**mer, 5,10-methylenetetrahydromethanopterin reductase, Methanococcus maripaludis**

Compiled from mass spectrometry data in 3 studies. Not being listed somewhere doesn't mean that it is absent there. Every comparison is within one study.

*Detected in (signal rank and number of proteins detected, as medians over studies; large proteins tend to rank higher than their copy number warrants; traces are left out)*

* cultured cells (Methanococcus maripaludis with Desulfovibrio vulgaris) — no. 3 of 3000 (1 study)
* cultured cells — no. 5 of 730 (3 studies, 2 to 11)

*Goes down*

* syntrophic coculture of Methanococcus maripaludis and Desulfovibrio vulgaris; HR2 coculture sample 1000 vs ancestral coculture: 1.5-fold (n=5)